## Daphnia magna APZ42_020220 (V-type proton ATPase subunit F)

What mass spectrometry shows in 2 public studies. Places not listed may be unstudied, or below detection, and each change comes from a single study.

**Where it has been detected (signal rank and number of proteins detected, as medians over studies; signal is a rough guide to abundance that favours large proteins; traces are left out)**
  gut  #420 of 5000 (1 study)
  whole body  #1100 of 4400 (1 study)
  whole organism  #930 of 2300 (1 study)